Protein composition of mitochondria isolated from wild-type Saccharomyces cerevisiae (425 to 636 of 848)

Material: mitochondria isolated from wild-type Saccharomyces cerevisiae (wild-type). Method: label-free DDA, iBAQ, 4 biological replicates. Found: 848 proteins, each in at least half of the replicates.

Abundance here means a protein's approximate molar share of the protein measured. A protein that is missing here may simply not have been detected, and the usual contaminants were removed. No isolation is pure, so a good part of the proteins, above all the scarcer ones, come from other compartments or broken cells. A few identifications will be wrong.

rank	gene	name	abundance (ppm)	seen in	usual location
425	YPR011C	Uncharacterized mitochondrial carrier YPR011C	150	4/4	mitochondrion
426	SWS2	Small ribosomal subunit protein uS13m	150	4/4	mitochondrion
427	SSH1	Sec sixty-one protein homolog	150	4/4	endoplasmic reticulum
428	ARH1	Probable NADPH:adrenodoxin oxidoreductase, mitochondrial	150	4/4	mitochondrion
429	ENO1	Enolase 1	140	4/4	cytoplasm
430	YLH47	LETM1 domain-containing protein YLH47, mitochondrial	140	4/4	mitochondrion
431	IMO32	Probable alcohol acetyltransferase	140	4/4	mitochondrion
432	ERG11	Lanosterol 14-alpha demethylase CYP51	140	4/4	endoplasmic reticulum
433	COA4	Cytochrome oxidase assembly factor 4	140	4/4	mitochondrion
434	FMP40	Protein adenylyltransferase SelO, mitochondrial	140	4/4	mitochondrion
435	YPT1	GTP-binding protein YPT1	140	4/4	endoplasmic reticulum and Golgi
436	YDR381C-A	Uncharacterized mitochondrial outer membrane protein YDR381C-A	140	4/4	mitochondrion
437	GEP7	Genetic interactor of prohibitin 7, mitochondrial	140	4/4	mitochondrion
438	MCX1	ATP-dependent clpX-like chaperone, mitochondrial	130	4/4	mitochondrion
439	MEF2	Ribosome-releasing factor 2, mitochondrial	130	4/4	mitochondrion
440	RIM2	Mitochondrial pyrimidine nucleotide transporter RIM2	130	4/4	mitochondrion
441	MRP17	Small ribosomal subunit protein bS6m	130	4/4	mitochondrion
442	RCF2	Respiratory supercomplex factor 2, mitochondrial	130	4/4	mitochondrion
443	MRP2	Small ribosomal subunit protein uS14m	130	4/4	mitochondrion
444	MRF1	Peptide chain release factor 1, mitochondrial	130	4/4	mitochondrion
445	YCP4	Flavoprotein-like protein YCP4	120	4/4	cytoplasm and membrane raft
446	RPS27B/RPS27A	Small ribosomal subunit protein eS27B	120	4/4	cytoplasm
447	OMA1	Mitochondrial metalloendopeptidase OMA1	120	4/4	mitochondrion
448	TRR2	Thioredoxin reductase 2, mitochondrial	120	4/4	mitochondrion
449	ERP1	Protein ERP1	120	4/4	endoplasmic reticulum
450	SCS2	Vesicle-associated membrane protein-associated protein SCS2	120	4/4	endoplasmic reticulum and nucleus
451	ATG33	Autophagy-related protein 33	120	4/4	mitochondrion
452	OXA1	Mitochondrial inner membrane protein OXA1	120	4/4	mitochondrion
453	GEP4	Phosphatidylglycerophosphatase GEP4, mitochondrial	120	4/4	mitochondrion
454	GSF2	Glucose-signaling factor 2	120	4/4	endoplasmic reticulum
455	PET8	Putative mitochondrial carrier protein PET8	120	4/4	mitochondrion
456	ANT1	Peroxisomal adenine nucleotide transporter 1	120	4/4	peroxisome
457	MIX23	Mitochondrial intermembrane space cysteine motif-containing protein MIX23	120	4/4	mitochondrion
458	MRPL38	Large ribosomal subunit protein uL14m	120	4/4	mitochondrion
459	YNL208W	Uncharacterized protein YNL208W	110	4/4	mitochondrion
460	MRX3	MIOREX complex component 3	110	4/4	mitochondrion
461	ATO2	Ammonia transport outward protein 2	110	4/4	cell membrane
462	MST1	Threonine--tRNA ligase, mitochondrial	110	4/4	mitochondrion
463	AIM39	Altered inheritance of mitochondria protein 39, mitochondrial	110	4/4	mitochondrion
464	ERG26	Sterol-4-alpha-carboxylate 3-dehydrogenase ERG26, decarboxylating	110	4/4	endoplasmic reticulum
465	GLO4	Hydroxyacylglutathione hydrolase, mitochondrial	110	4/4	mitochondrion
466	YKL187C	Uncharacterized protein YKL187C	110	4/4	mitochondrion
467	OMS1	Methyltransferase OMS1, mitochondrial	110	4/4	mitochondrion
468	MGR3	Mitochondrial inner membrane i-AAA protease supercomplex subunit MGR3	110	4/4	mitochondrion
469	ELO3	Fatty acid elongase 3	110	4/4	endoplasmic reticulum
470	RTN2	Reticulon-like protein 2	110	4/4	endoplasmic reticulum
471	RSM18	Small ribosomal subunit protein bS18m	110	4/4	mitochondrion
472	MSD1	Aspartate--tRNA ligase, mitochondrial	100	4/4	mitochondrion
473	PKP1	[Pyruvate dehydrogenase (acetyl-transferring)] kinase 1, mitochondrial	100	4/4	mitochondrion
474	SAM35	Sorting assembly machinery 35 kDa subunit	100	4/4	mitochondrion
475	NAM2	Leucine--tRNA ligase, mitochondrial	100	4/4	mitochondrion
476	FMP25	Protein FMP25, mitochondrial	100	4/4	mitochondrion
477	MSW1	Tryptophan--tRNA ligase, mitochondrial	100	4/4	mitochondrion
478	YRO2	Protein YRO2	100	4/4	membrane
479	YNK1	Nucleoside diphosphate kinase	100	4/4	cytoplasm and mitochondrion
480	YDL157C	Uncharacterized protein YDL157C, mitochondrial	100	4/4	mitochondrion
481	CRC1	Mitochondrial carnitine carrier	100	4/4	mitochondrion
482	MGR1	Mitochondrial inner membrane i-AAA protease supercomplex subunit MGR1	100	4/4	mitochondrion
483	AFG3	Mitochondrial inner membrane m-AAA protease component YTA10	99	4/4	mitochondrion
484	CYT2	Holocytochrome-c1 synthase	99	4/4	mitochondrion
485	YIL077C	PUP1 protein homolog	97	4/4	mitochondrion
486	PHO88	SRP-independent targeting protein 3	96	4/4	endoplasmic reticulum and mitochondrion
487	ODC2	Mitochondrial 2-oxodicarboxylate carrier 2	96	4/4	mitochondrion
488	SHY1	Cytochrome oxidase assembly protein SHY1	95	4/4	mitochondrion
489	CIT2	Citrate synthase, peroxisomal	94	4/4	cytoplasm and peroxisome
490	MRPL23	Large ribosomal subunit protein uL13m	93	4/4	mitochondrion
491	MTC3	Maintenance of telomere capping protein 3, mitochondrial	93	4/4	mitochondrion
492	SEC61	Protein transport protein SEC61	93	4/4	endoplasmic reticulum
493	SOM1	Protein SOM1, mitochondrial	92	4/4	mitochondrion
494	BIO2	Biotin synthase, mitochondrial	92	4/4	mitochondrion
495	LPX1	Peroxisomal membrane protein LPX1	92	4/4	peroxisome
496	PSD1	Phosphatidylserine decarboxylase proenzyme 1, mitochondrial	92	4/4	mitochondrion and lipid droplet
497	MDL2	ATP-dependent permease MDL2, mitochondrial	91	4/4	mitochondrion
498	YBR255C-A	Uncharacterized protein YBR255C-A	91	4/4	membrane
499	CBR1	NADH-cytochrome b5 reductase 1	91	4/4	mitochondrion
500	MCT1	Malonyl CoA-acyl carrier protein transacylase, mitochondrial	91	4/4	mitochondrion
501	TCM62	Mitochondrial chaperone TCM62	90	4/4	mitochondrion
502	PNC1	Nicotinamidase	90	4/4	cytoplasm and nucleus
503	YPT31	GTP-binding protein YPT31/YPT8	89	4/4	Golgi
504	BOL1	BolA-like protein 1	89	4/4	mitochondrion
505	COQ3	Ubiquinone biosynthesis O-methyltransferase, mitochondrial	89	4/4	mitochondrion
506	AIM32	Altered inheritance of mitochondria protein 32	88	4/4	
507	AIM25	Altered inheritance rate of mitochondria protein 25	88	4/4	mitochondrion
508	MSR1	Arginine--tRNA ligase, mitochondrial	87	4/4	mitochondrion
509	HNT2	Bis(5'-adenosyl)-triphosphatase	87	4/4	cytoplasm and nucleus
510	PUT1	Proline dehydrogenase, mitochondrial	86	4/4	mitochondrion
511	OPI3	Phosphatidyl-N-methylethanolamine N-methyltransferase	86	4/4	endoplasmic reticulum and mitochondrion
512	ADK1	Adenylate kinase	84	4/4	cytoplasm and cytosol
513	UTH1	Probable secreted beta-glucosidase UTH1	83	4/4	mitochondrion and secreted
514	HSP12	12 kDa heat shock protein	83	4/4	
515	AAT1	Aspartate aminotransferase, mitochondrial	82	4/4	mitochondrion
516	BI4/COB/BI2/…	Intron-encoded RNA maturase bI4	81	4/4	mitochondrion
517	SAC1	Phosphatidylinositol-3-phosphatase SAC1	81	4/4	endoplasmic reticulum and Golgi
518	PKP2	[Pyruvate dehydrogenase (acetyl-transferring)] kinase 2, mitochondrial	81	4/4	mitochondrion
519	CBP2	Cytochrome B pre-mRNA-processing protein 2	81	4/4	mitochondrion
520	MTF2	Mitochondrial translation factor 2	80	4/4	mitochondrion
521	ZTA1	Probable quinone oxidoreductase	80	4/4	
522	SSB1	Ribosome-associated molecular chaperone SSB1	80	4/4	cytoplasm
523	SEC63	Protein translocation protein SEC63	80	4/4	endoplasmic reticulum and nucleus
524	WBP1	Dolichyl-diphosphooligosaccharide--protein glycosyltransferase subunit WBP1	79	4/4	endoplasmic reticulum
525	YIM1	Protein YIM1	79	4/4	lipid droplet and mitochondrion
526	VAS1	Valine--tRNA ligase, mitochondrial	77	4/4	cytoplasm and mitochondrion
527	RPS30B/RPS30A	Small ribosomal subunit protein eS30B	76	4/4	cytoplasm
528	ERV25	Endoplasmic reticulum vesicle protein 25	76	4/4	endoplasmic reticulum and Golgi
529	ZIM17	Mitochondrial protein import protein ZIM17	76	4/4	mitochondrion
530	HEM14	Protoporphyrinogen oxidase	75	4/4	mitochondrion
531	ATM1	Iron-sulfur clusters transporter ATM1, mitochondrial	75	4/4	mitochondrion
532	UGO1	Mitochondrial fusion and transport protein UGO1	75	4/4	mitochondrion
533	IMP1	Mitochondrial inner membrane protease subunit 1	75	4/4	mitochondrion
534	TCD1	tRNA threonylcarbamoyladenosine dehydratase 1	74	4/4	mitochondrion
535	COQ8	Atypical kinase COQ8, mitochondrial	74	4/4	mitochondrion
536	NIF3	NGG1-interacting factor 3	74	4/4	mitochondrion
537	SLS1	Sigma-like sequence protein 1, mitochondrial	73	4/4	mitochondrion
538	ACT1	Actin	73	4/4	cytoplasm and cytoskeleton
539	IBA57	Iron-sulfur cluster assembly factor IBA57, mitochondrial	72	4/4	mitochondrion
540	CCS1	Superoxide dismutase 1 copper chaperone	71	4/4	cytoplasm and mitochondrion
541	CEM1	3-oxoacyl-[acyl-carrier-protein] synthase homolog	71	4/4	mitochondrion
542	SAM37	Sorting assembly machinery 37 kDa subunit	70	4/4	mitochondrion
543	TSC10	3-ketodihydrosphingosine reductase TSC10	68	4/4	endoplasmic reticulum
544	REX2	Oligoribonuclease, mitochondrial	68	4/4	mitochondrion
545	YNR021W	UPF0674 endoplasmic reticulum membrane protein YNR021W	68	4/4	endoplasmic reticulum
546	ERV29	ER-derived vesicles protein ERV29	67	4/4	endoplasmic reticulum
547	PET100	Protein PET100, mitochondrial	67	4/4	mitochondrion
548	FAA4	Long-chain-fatty-acid--CoA ligase 4	66	4/4	lipid droplet
549	TRX1	Thioredoxin-1	66	4/4	nucleus and cytoplasm
550	ADH1	Alcohol dehydrogenase 1	65	4/4	cytoplasm
551	PET10	Protein PET10	64	4/4	lipid droplet and membrane
552	MRM1	rRNA methyltransferase 1, mitochondrial	64	4/4	mitochondrion
553	PTC6	[Pyruvate dehydrogenase [acetyl-transferring]]-phosphatase 2, mitochondrial	64	4/4	mitochondrion
554	STE24	CAAX prenyl protease 1	64	4/4	endoplasmic reticulum
555	QRI7	tRNA N6-adenosine threonylcarbamoyltransferase, mitochondrial	64	4/4	mitochondrion
556	AIM23	Altered inheritance of mitochondria protein 23, mitochondrial	64	4/4	mitochondrion
557	COQ11	MIOREX complex component 2	63	4/4	mitochondrion
558	NIT3	Omega-amidase NIT3	63	4/4	
559	SPC2	Signal peptidase complex subunit 2	62	4/4	endoplasmic reticulum
560	HER2	Glutamyl-tRNA(Gln) amidotransferase subunit A, mitochondrial	61	4/4	mitochondrion
561	RDI1	Rho GDP-dissociation inhibitor	61	4/4	cytoplasm
562	MCP2	ABC1 family protein MCP2	61	4/4	mitochondrion
563	OST1	Dolichyl-diphosphooligosaccharide--protein glycosyltransferase subunit 1	61	4/4	endoplasmic reticulum
564	ATP23	Mitochondrial inner membrane protease ATP23	61	4/4	mitochondrion
565	ERG5	C-22 sterol desaturase ERG5	60	4/4	endoplasmic reticulum
566	GPT2	Glycerol-3-phosphate O-acyltransferase 2	60	4/4	lipid droplet and endoplasmic reticulum
567	YLR281C	Uncharacterized peptide chain release factor-like protein YLR281C, mitochondrial	59	4/4	mitochondrion
568	HMG1	3-hydroxy-3-methylglutaryl-coenzyme A reductase 1	59	4/4	endoplasmic reticulum and nucleus
569	WWM1	WW domain-containing protein WWM1	58	4/4	cytoplasm and nucleus
570	PEX3	Peroxisomal biogenesis factor 3	58	4/4	peroxisome
571	DCI1	Delta(3,5)-Delta(2,4)-dienoyl-CoA isomerase	58	4/4	peroxisome
572	NAT2	Putative N-terminal acetyltransferase 2	58	4/4	cytoplasm
573	TOH1	Probable circularly permuted 1,3-beta-glucanase YJL171C	57	4/4	cell membrane
574	RSM22	Ribosome assembly protein RSM22, mitochondrial	57	4/4	mitochondrion
575	HEM1	5-aminolevulinate synthase, mitochondrial	56	4/4	mitochondrion
576	PCI8	Cop9 signalosome complex subunit 11	56	2/4	cytoplasm and nucleus
577	PET112	Glutamyl-tRNA(Gln) amidotransferase subunit B, mitochondrial	56	4/4	mitochondrion
578	AIM46	Altered inheritance of mitochondria protein 46, mitochondrial	56	4/4	mitochondrion
579	PXP2	Peroxisomal protein 2	55	4/4	peroxisome and cytoplasm
580	TUM1	Thiosulfate sulfurtransferase TUM1	55	4/4	mitochondrion and cytoplasm
581	PMT1	Dolichyl-phosphate-mannose--protein mannosyltransferase 1	54	4/4	endoplasmic reticulum
582	IML2	Inclusion body clearance protein IML2	54	4/4	cytoplasm and nucleus
583	SSA1/SSA2	Heat shock protein SSA1	53	4/4	cytoplasm and secreted
584	NCP1	NADPH--cytochrome P450 reductase	52	4/4	endoplasmic reticulum and mitochondrion
585	YPT7	Ypt/Rab-type GTPase YPT7	52	4/4	late endosome and vacuole
586	MRS1	Mitochondrial RNA-splicing protein MRS1	52	4/4	mitochondrion
587	ARF3	ADP-ribosylation factor 3	52	4/4	Golgi
588	PMT2	Dolichyl-phosphate-mannose--protein mannosyltransferase 2	51	4/4	endoplasmic reticulum
589	GUF1	Translation factor GUF1, mitochondrial	51	4/4	mitochondrion
590	CCE1	Cruciform cutting endonuclease 1, mitochondrial	51	4/4	mitochondrion
591	YDL183C	Uncharacterized protein YDL183C	51	4/4	
592	DPL1	Sphingosine-1-phosphate lyase	51	4/4	endoplasmic reticulum
593	YMR074C	Uncharacterized protein YMR074C	50	4/4	
594	LCB1	Serine palmitoyltransferase 1	50	4/4	cytoplasm and endoplasmic reticulum
595	MDM10	Mitochondrial distribution and morphology protein 10	49	4/4	mitochondrion
596	NGL1	RNA exonuclease NGL1	49	4/4	mitochondrion
597	LIP2	Octanoyltransferase, mitochondrial	49	4/4	mitochondrion
598	YGR266W	Uncharacterized protein YGR266W	49	4/4	
599	COQ2	4-hydroxybenzoate polyprenyltransferase, mitochondrial	47	4/4	mitochondrion
600	CCM1	Mitochondrial 15S rRNA processing factor CCM1	47	4/4	mitochondrion
601	OCT1	Mitochondrial intermediate peptidase	46	4/4	mitochondrion
602	MHO1	MEMO1 family protein MHO1	46	4/4	cytoplasm and nucleus
603	GRS1	Glycine--tRNA ligase 1, mitochondrial	46	4/4	cytoplasm and mitochondrion
604	MSS18	Protein MSS18	45	4/4	mitochondrion
605	FZO1	Mitofusin FZO1	45	4/4	mitochondrion
606	YLF2	Obg-like ATPase homolog	45	4/4	mitochondrion
607	QCR6	Cytochrome b-c1 complex subunit 6, mitochondrial	45	4/4	mitochondrion
608	YCK1	Casein kinase I homolog 1	44	4/4	cell membrane and mitochondrion
609	GPD2	Glycerol-3-phosphate dehydrogenase [NAD(+)] 2, mitochondrial	44	4/4	cytoplasm and mitochondrion
610	ICP55	Intermediate cleaving peptidase 55	44	4/4	nucleus and mitochondrion
611	TAZ1	Tafazzin	43	4/4	mitochondrion
612	SEC62	Translocation protein SEC62	43	4/4	endoplasmic reticulum
613	CBS2	Cytochrome B translational activator CBS2	43	4/4	mitochondrion
614	SLM5	Asparagine--tRNA ligase, mitochondrial	43	4/4	mitochondrion
615	INA22	Inner membrane assembly complex subunit 22	42	4/4	mitochondrion
616	MSK1	Lysine--tRNA ligase, mitochondrial	42	4/4	mitochondrion
617	ECM4	Glutathione S-transferase omega-like 2	41	4/4	cytoplasm
618	SPC3	Signal peptidase complex subunit 3	41	4/4	endoplasmic reticulum
619	IFM1	Translation initiation factor IF-2, mitochondrial	41	4/4	mitochondrion
620	BMH1	Protein BMH1	40	4/4	
621	YSC83	UPF0744 protein YSC83	40	4/4	mitochondrion
622	EMC1	ER membrane protein complex subunit 1	40	4/4	endoplasmic reticulum
623	ORT1	Mitochondrial ornithine transporter 1	40	4/4	mitochondrion
624	EMP24	Endosomal protein P24B	40	4/4	endoplasmic reticulum and Golgi
625	VPS21	Vacuolar protein sorting-associated protein 21	39	4/4	endosome membrane and mitochondrion
626	TSC13	Very-long-chain enoyl-CoA reductase	39	4/4	endoplasmic reticulum
627	ADH2	Alcohol dehydrogenase 2	39	4/4	cytoplasm
628	FMP32	Protein FMP32, mitochondrial	38	4/4	mitochondrion and membrane
629	PXP1	2-hydroxyacyl-CoA lyase	38	4/4	cytoplasm and peroxisome
630	MRS3	Mitochondrial RNA-splicing protein MRS3	38	4/4	mitochondrion
631	AEP2	ATPase expression protein 2, mitochondrial	38	4/4	mitochondrion
632	SLM3	Mitochondrial tRNA-specific 2-thiouridylase 1	37	4/4	mitochondrion
633	MSC7	Putative aldehyde dehydrogenase-like protein YHR039C	37	4/4	endoplasmic reticulum
634	SPF1	Endoplasmic reticulum transmembrane helix translocase	37	4/4	endoplasmic reticulum
635	SHE10	Outer spore wall assembly protein SHE10	35	4/4	mitochondrion
636	AGC1	Mitochondrial aspartate-glutamate transporter AGC1	35	4/4	mitochondrion